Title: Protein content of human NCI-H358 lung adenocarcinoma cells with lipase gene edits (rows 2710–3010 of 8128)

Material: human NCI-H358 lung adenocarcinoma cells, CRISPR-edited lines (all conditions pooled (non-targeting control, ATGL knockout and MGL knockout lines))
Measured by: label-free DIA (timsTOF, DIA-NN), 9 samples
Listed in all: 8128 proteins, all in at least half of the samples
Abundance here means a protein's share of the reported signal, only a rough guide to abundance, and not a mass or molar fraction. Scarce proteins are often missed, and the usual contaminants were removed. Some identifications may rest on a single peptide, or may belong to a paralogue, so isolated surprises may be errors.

rank	symbol	protein_name	amount (ppm)
2710	TACC3	Transforming acidic coiled-coil-containing protein 3	55
2711	PPP2R1B	Serine/threonine-protein phosphatase 2A 65 kDa regulatory subunit A beta isoform	55
2712	GOLGB1	Golgin subfamily B member 1	55
2713	OSBPL11	Oxysterol-binding protein-related protein 11	55
2714	ADD1	Alpha-adducin	55
2715	HDDC2	5'-deoxynucleotidase HDDC2	55
2716	TATDN1	Deoxyribonuclease TATDN1	55
2717	RAB8A	Ras-related protein Rab-8A	55
2718	GMPPA	Mannose-1-phosphate guanylyltransferase regulatory subunit alpha	55
2719	LSM14B	Protein LSM14 homolog B	55
2720	STING1	Stimulator of interferon genes protein	55
2721	RBM26	RNA-binding protein 26	54
2722	YY1	Transcriptional repressor protein YY1	54
2723	MAK16	Protein MAK16 homolog	54
2724	NUMB	Protein numb homolog	54
2725	OPA1	Dynamin-like GTPase OPA1, mitochondrial	54
2726	LAMC1	Laminin subunit gamma-1	54
2727	CWF19L1	CWF19-like protein 1	54
2728	GPKOW	G-patch domain and KOW motifs-containing protein	54
2729	EIF2B2	Translation initiation factor eIF2B subunit beta	54
2730	NOP10	H/ACA ribonucleoprotein complex subunit 3	54
2731	NDUFA3	NADH dehydrogenase [ubiquinone] 1 alpha subcomplex subunit 3	54
2732	LEMD2	LEM domain-containing protein 2	54
2733	CIT	Citron Rho-interacting kinase	54
2734	MAGT1	Dolichyl-diphosphooligosaccharide--protein glycosyltransferase subunit MAGT1	54
2735	STAMBP	STAM-binding protein	54
2736	ATXN3	Ataxin-3	54
2737	TOMM20	Mitochondrial import receptor subunit TOM20 homolog	54
2738	PRKCD	Protein kinase C delta type	54
2739	MAP2K4	Dual specificity mitogen-activated protein kinase kinase 4	54
2740	SYNJ2BP	Synaptojanin-2-binding protein	54
2741	ZW10	Centromere/kinetochore protein zw10 homolog	54
2742	HECTD1	E3 ubiquitin-protein ligase HECTD1	54
2743	CUSTOS	Protein CUSTOS	54
2744	SMYD5	Protein-lysine N-trimethyltransferase SMYD5	54
2745	RBM27	RNA-binding protein 27	53
2746	BDH2	Dehydrogenase/reductase SDR family member 6	53
2747	DCAF13	DDB1- and CUL4-associated factor 13	53
2748	CD2BP2	CD2 antigen cytoplasmic tail-binding protein 2	53
2749	SCEL	Sciellin	53
2750	PC	Pyruvate carboxylase, mitochondrial	53
2751	BCL10	B-cell lymphoma/leukemia 10	53
2752	CDK4	Cyclin-dependent kinase 4	53
2753	RDH13	Retinol dehydrogenase 13	53
2754	BRI3BP	BRI3-binding protein	53
2755	FKBP9	Peptidyl-prolyl cis-trans isomerase FKBP9	53
2756	CUL1	Cullin-1	53
2757	MAPK3	Mitogen-activated protein kinase 3	53
2758	POLR2K	DNA-directed RNA polymerases I, II, and III subunit RPABC4	53
2759	CPSF3	Cleavage and polyadenylation specificity factor subunit 3	53
2760	FAR1	Fatty acyl-CoA reductase 1	53
2761	TSC22D1	TSC22 domain family protein 1	53
2762	POLR2A	DNA-directed RNA polymerase II subunit RPB1	53
2763	GIT1	ARF GTPase-activating protein GIT1	53
2764	RPS6KB1	Ribosomal protein S6 kinase beta-1	53
2765	CYTH1	Cytohesin-1	53
2766	INCENP	Inner centromere protein	53
2767	OSBPL9	Oxysterol-binding protein-related protein 9	53
2768	STEAP3	Metalloreductase STEAP3	52
2769	PEF1	Peflin	52
2770	HSD17B7	3-keto-steroid reductase/17-beta-hydroxysteroid dehydrogenase 7	52
2771	DUSP3	Dual specificity protein phosphatase 3	52
2772	NCDN	Neurochondrin	52
2773	ABHD10	Palmitoyl-protein thioesterase ABHD10, mitochondrial	52
2774	LRRC8A	Volume-regulated anion channel subunit LRRC8A	52
2775	EFEMP1	EGF-containing fibulin-like extracellular matrix protein 1	52
2776	TMEM128	Transmembrane protein 128	52
2777	DDX51	ATP-dependent RNA helicase DDX51	52
2778	QTRT2	Queuine tRNA-ribosyltransferase accessory subunit 2	52
2779	ABI3BP	Target of Nesh-SH3	52
2780	GTF3C3	General transcription factor 3C polypeptide 3	52
2781	MBLAC2	Acyl-coenzyme A thioesterase MBLAC2	52
2782	SHCBP1	SHC SH2 domain-binding protein 1	52
2783	GTPBP10	GTP-binding protein 10	52
2784	EMC2	ER membrane protein complex subunit 2	52
2785	EMC7	Endoplasmic reticulum membrane protein complex subunit 7	52
2786	SLC25A19	Mitochondrial thiamine pyrophosphate carrier	52
2787	PDS5B	Sister chromatid cohesion protein PDS5 homolog B	52
2788	UNC13D	Protein unc-13 homolog D	52
2789	ITPRID2	Protein ITPRID2	52
2790	SOAT1	Sterol O-acyltransferase 1	52
2791	RECQL	ATP-dependent DNA helicase Q1	52
2792	POLDIP2	Polymerase delta-interacting protein 2	52
2793	PRPSAP1	Phosphoribosyl pyrophosphate synthase-associated protein 1	52
2794	BOLA1	BolA-like protein 1	52
2795	PTK7	Inactive tyrosine-protein kinase 7	52
2796	AGO2	Protein argonaute-2	52
2797	DCBLD2	Discoidin, CUB and LCCL domain-containing protein 2	52
2798	SLC7A1	High affinity cationic amino acid transporter 1	52
2799	TEX264	Testis-expressed protein 264	52
2800	TAX1BP3	Tax1-binding protein 3	52
2801	CYSRT1	Cysteine-rich tail protein 1	52
2802	MGME1	Mitochondrial genome maintenance exonuclease 1	52
2803	EP300	Histone acetyltransferase p300	52
2804	FAM50A	Protein FAM50A	52
2805	TSEN34	tRNA-splicing endonuclease subunit Sen34	52
2806	DNAH1	Dynein axonemal heavy chain 1	52
2807	EPHB2	Ephrin type-B receptor 2	52
2808	PTPRF	Receptor-type tyrosine-protein phosphatase F	52
2809	FIS1	Mitochondrial fission 1 protein	52
2810	KIF22	Kinesin-like protein KIF22	51
2811	MLPH	Melanophilin	51
2812	POLD3	DNA polymerase delta subunit 3	51
2813	FASTKD5	FAST kinase domain-containing protein 5, mitochondrial	51
2814	HYPK	Huntingtin-interacting protein K	51
2815	PDK1	[Pyruvate dehydrogenase (acetyl-transferring)] kinase isozyme 1, mitochondrial	51
2816	GRHL2	Grainyhead-like protein 2 homolog	51
2817	RPRD1A	Regulation of nuclear pre-mRNA domain-containing protein 1A	51
2818	RNF20	E3 ubiquitin-protein ligase BRE1A	51
2819	MRPL28	Large ribosomal subunit protein bL28m	51
2820	STK38	Serine/threonine-protein kinase 38	51
2821	ADSS1	Adenylosuccinate synthetase isozyme 1	51
2822	WDR55	WD repeat-containing protein 55	51
2823	GTF3C4	General transcription factor 3C polypeptide 4	51
2824	UBE2A	Ubiquitin-conjugating enzyme E2 A	51
2825	AJUBA	LIM domain-containing protein ajuba	51
2826	THG1L	Probable tRNA(His) guanylyltransferase	51
2827	STK26	Serine/threonine-protein kinase 26	51
2828	SLC12A2	Solute carrier family 12 member 2	51
2829	MRPS17	Small ribosomal subunit protein uS17m	51
2830	METTL3	N(6)-adenosine-methyltransferase catalytic subunit METTL3	51
2831	CISD1	CDGSH iron-sulfur domain-containing protein 1	51
2832	MAP2K6	Dual specificity mitogen-activated protein kinase kinase 6	51
2833	THOC6	THO complex subunit 6	51
2834	GSK3B	Glycogen synthase kinase-3 beta	51
2835	UTP20	Small subunit processome component 20 homolog	51
2836	SH3GLB2	Endophilin-B2	51
2837	CTNNA2	Catenin alpha-2	51
2838	MVK	Mevalonate kinase	51
2839	L2HGDH	L-2-hydroxyglutarate dehydrogenase, mitochondrial	51
2840	TRIP10	Cdc42-interacting protein 4	51
2841	NAA35	N-alpha-acetyltransferase 35, NatC auxiliary subunit	51
2842	SCRN1	Secernin-1	51
2843	NEK9	Serine/threonine-protein kinase Nek9	51
2844	VPS11	Vacuolar protein sorting-associated protein 11 homolog	51
2845	AKAP13	A-kinase anchor protein 13	51
2846	SDHC	Succinate dehydrogenase cytochrome b560 subunit, mitochondrial	51
2847	RER1	Protein RER1	51
2848	TAB1	TGF-beta-activated kinase 1 and MAP3K7-binding protein 1	51
2849	CHMP4A	Charged multivesicular body protein 4a	51
2850	ANK3	Ankyrin-3	51
2851	MAPK14	Mitogen-activated protein kinase 14	51
2852	HIRIP3	HIRA-interacting protein 3	51
2853	GDPGP1	GDP-D-glucose phosphorylase 1	51
2854	AGPAT2	1-acyl-sn-glycerol-3-phosphate acyltransferase beta	51
2855	ZFC3H1	Zinc finger C3H1 domain-containing protein	50
2856	SOD2	Superoxide dismutase [Mn], mitochondrial	50
2857	APP	Amyloid-beta precursor protein	50
2858	TMED8	Protein TMED8	50
2859	UFSP2	Ufm1-specific protease 2	50
2860	MRPL14	Large ribosomal subunit protein uL14m	50
2861	SEH1L	Nucleoporin SEH1	50
2862	CNP	2',3'-cyclic-nucleotide 3'-phosphodiesterase	50
2863	WASL	Actin nucleation-promoting factor WASL	50
2864	CDCA8	Borealin	50
2865	IFT140	Intraflagellar transport protein 140 homolog	50
2866	RABGAP1	Rab GTPase-activating protein 1	50
2867	MRPL47	Large ribosomal subunit protein uL29m	50
2868	SLC44A2	Choline transporter-like protein 2	50
2869	NLE1	Notchless protein homolog 1	50
2870	NOL7	U3 small nucleolar RNA-associated protein NOL7	50
2871	NME3	Nucleoside diphosphate kinase 3	50
2872	DNTTIP1	Deoxynucleotidyltransferase terminal-interacting protein 1	50
2873	CLASP2	CLIP-associating protein 2	50
2874	NOP53	Ribosome biogenesis protein NOP53	50
2875	NKX2-1	Homeobox protein Nkx-2.1	50
2876	PRKRA	Interferon-inducible double-stranded RNA-dependent protein kinase activator A	50
2877	RPP25L	Ribonuclease P protein subunit p25-like protein	50
2878	COG2	Conserved oligomeric Golgi complex subunit 2	50
2879	CBX8	Chromobox protein homolog 8	50
2880	DERPC	Decreased expression in renal and prostate cancer protein	50
2881	LSS	Lanosterol synthase	49
2882	SRRM1	Serine/arginine repetitive matrix protein 1	49
2883	VANGL1	Vang-like protein 1	49
2884	STX17	Syntaxin-17	49
2885	GNL2	Nucleolar GTP-binding protein 2	49
2886	EYA4	Protein phosphatase EYA4	49
2887	INPPL1	Phosphatidylinositol 3,4,5-trisphosphate 5-phosphatase 2	49
2888	SEC14L2	SEC14-like protein 2	49
2889	NUP133	Nuclear pore complex protein Nup133	49
2890	EXOC3	Exocyst complex component 3	49
2891	TOX4	TOX high mobility group box family member 4	49
2892	RNF181	E3 ubiquitin-protein ligase RNF181	49
2893	PRXL2A	Peroxiredoxin-like 2A	49
2894	NXF2	Nuclear RNA export factor 2	49
2895	AUH	Methylglutaconyl-CoA hydratase, mitochondrial	49
2896	AUP1	Lipid droplet-regulating VLDL assembly factor AUP1	49
2897	CKMT1A	Creatine kinase U-type, mitochondrial	49
2898	TRIM2	Tripartite motif-containing protein 2	49
2899	AIDA	Axin interactor, dorsalization-associated protein	49
2900	MRPL40	Large ribosomal subunit protein mL40	49
2901	ECI2	Enoyl-CoA delta isomerase 2	49
2902	TBCE	Tubulin-specific chaperone E	49
2903	MIEF1	Mitochondrial ribosome and complex I assembly factor AltMIEF1	49
2904	PARN	Poly(A)-specific ribonuclease PARN	49
2905	ADAM17	Disintegrin and metalloproteinase domain-containing protein 17	49
2906	C15orf40	UPF0235 protein C15orf40	49
2907	PRKCA	Protein kinase C alpha type	49
2908	MYL4	Myosin light chain 4	49
2909	ASS1	Argininosuccinate synthase	49
2910	FLAD1	FAD synthase	49
2911	DYNC2H1	Cytoplasmic dynein 2 heavy chain 1	49
2912	PPFIA1	Liprin-alpha-1	49
2913	FNTA	Protein farnesyltransferase/geranylgeranyltransferase type-1 subunit alpha	49
2914	TPPP3	Tubulin polymerization-promoting protein family member 3	49
2915	TFCP2	Alpha-globin transcription factor CP2	49
2916	CCDC86	Coiled-coil domain-containing protein 86	49
2917	BMS1	Ribosome biogenesis protein BMS1 homolog	49
2918	SUMF2	Inactive C-alpha-formylglycine-generating enzyme 2	49
2919	PLEKHF2	Pleckstrin homology domain-containing family F member 2	49
2920	AVL9	Late secretory pathway protein AVL9 homolog	49
2921	ASF1B	Histone chaperone ASF1B	49
2922	NUDT2	Bis(5'-nucleosyl)-tetraphosphatase [asymmetrical]	49
2923	MRPL4	Large ribosomal subunit protein uL4m	49
2924	MMUT	Methylmalonyl-CoA mutase, mitochondrial	48
2925	OGFOD1	Prolyl 3-hydroxylase OGFOD1	48
2926	TMUB1	Transmembrane and ubiquitin-like domain-containing protein 1	48
2927	METTL13	eEF1A lysine and N-terminal methyltransferase	48
2928	CLPB	Mitochondrial disaggregase	48
2929	AHDC1	Transcription factor Gibbin	48
2930	NUDT1	Oxidized purine nucleoside triphosphate hydrolase	48
2931	CDIPT	CDP-diacylglycerol--inositol 3-phosphatidyltransferase	48
2932	RIPK2	Receptor-interacting serine/threonine-protein kinase 2	48
2933	SLC30A1	Proton-coupled zinc antiporter SLC30A1	48
2934	IREB2	Iron-responsive element-binding protein 2	48
2935	RIOX1	Ribosomal oxygenase 1	48
2936	CTSZ	Cathepsin Z	48
2937	CD46	Membrane cofactor protein	48
2938	ANKRD17	Ankyrin repeat domain-containing protein 17	48
2939	HLTF	Helicase-like transcription factor	48
2940	BCAR1	Breast cancer anti-estrogen resistance protein 1	48
2941	PELO	Protein pelota homolog	48
2942	LDAH	Lipid droplet-associated hydrolase	48
2943	TRIP11	Thyroid receptor-interacting protein 11	48
2944	KNSTRN	Small kinetochore-associated protein	48
2945	CD320	CD320 antigen	48
2946	NME7	Nucleoside diphosphate kinase homolog 7	48
2947	MCL1	Induced myeloid leukemia cell differentiation protein Mcl-1	48
2948	LIG3	DNA ligase 3	48
2949	GPD1L	Glycerol-3-phosphate dehydrogenase 1-like protein	48
2950	STRIP1	Striatin-interacting protein 1	48
2951	TOR4A	Torsin-4A	48
2952	METTL16	RNA N(6)-adenosine-methyltransferase METTL16	48
2953	EPB41L1	Band 4.1-like protein 1	48
2954	SPTLC2	Serine palmitoyltransferase 2	48
2955	BCL7C	B-cell CLL/lymphoma 7 protein family member C	48
2956	MRM3	rRNA methyltransferase 3, mitochondrial	48
2957	CHD2	Chromodomain-helicase-DNA-binding protein 2	48
2958	SPANXD/SPANXC	Sperm protein associated with the nucleus on the X chromosome D	48
2959	STX12	Syntaxin-12	48
2960	CLIP1	CAP-Gly domain-containing linker protein 1	48
2961	DUS3L	tRNA-dihydrouridine(47) synthase [NAD(P)(+)]-like	48
2962	JUNB	Transcription factor JunB	47
2963	ZFPL1	Zinc finger protein-like 1	47
2964	NOSIP	Nitric oxide synthase-interacting protein	47
2965	MLH1	DNA mismatch repair protein Mlh1	47
2966	AP1G2	AP-1 complex subunit gamma-like 2	47
2967	PAK1IP1	p21-activated protein kinase-interacting protein 1	47
2968	VPS4B	Vacuolar protein sorting-associated protein 4B	47
2969	OSBPL8	Oxysterol-binding protein-related protein 8	47
2970	WDR82	WD repeat-containing protein 82	47
2971	POP7	Ribonuclease P protein subunit p20	47
2972	CHMP4C	Charged multivesicular body protein 4c	47
2973	PHLDA1	Pleckstrin homology-like domain family A member 1	47
2974	ACOX1	Peroxisomal acyl-coenzyme A oxidase 1	47
2975	WDR44	WD repeat-containing protein 44	47
2976	CTDSPL2	CTD small phosphatase-like protein 2	47
2977	CHURC1	Protein Churchill	47
2978	DHX37	Probable ATP-dependent RNA helicase DHX37	47
2979	RANBP6	Ran-binding protein 6	47
2980	DDX50	ATP-dependent RNA helicase DDX50	47
2981	CCDC25	Coiled-coil domain-containing protein 25	47
2982	CTBP2	C-terminal-binding protein 2	47
2983	PXN	Paxillin	47
2984	ARHGEF7	Rho guanine nucleotide exchange factor 7	47
2985	ASL	Argininosuccinate lyase	47
2986	CD99	CD99 antigen	47
2987	CLPTM1	Putative lipid scramblase CLPTM1	47
2988	GGA3	ADP-ribosylation factor-binding protein GGA3	47
2989	TBC1D5	TBC1 domain family member 5	47
2990	SMARCAD1	SWI/SNF-related matrix-associated actin-dependent regulator of chromatin subfamily A containing DEAD/H box 1	47
2991	PLCG1	1-phosphatidylinositol 4,5-bisphosphate phosphodiesterase gamma-1	47
2992	ILK	Scaffold protein ILK	47
2993	EXOC7	Exocyst complex component 7	47
2994	KDM2A	Lysine-specific demethylase 2A	47
2995	TRAF2	TNF receptor-associated factor 2	47
2996	NDRG1	Protein NDRG1	47
2997	POLR2H	DNA-directed RNA polymerases I, II, and III subunit RPABC3	47
2998	RTL8C	Retrotransposon Gag-like protein 8C	47
2999	SLC29A1	Equilibrative nucleoside transporter 1	47
3000	UQCC3	Ubiquinol-cytochrome-c reductase complex assembly factor 3	47
3001	CBR4	3-oxoacyl-[acyl-carrier-protein] reductase	47
3002	UPF2	Regulator of nonsense transcripts 2	47
3003	DOCK5	Dedicator of cytokinesis protein 5	47
3004	AP1M1	AP-1 complex subunit mu-1	47
3005	POLA1	DNA polymerase alpha catalytic subunit	47
3006	TBC1D15	TBC1 domain family member 15	47
3007	NOL10	Nucleolar protein 10	47
3008	THOC1	THO complex subunit 1	47
3009	DCTN6	Dynactin subunit 6	47
3010	RPRD2	Regulation of nuclear pre-mRNA domain-containing protein 2	47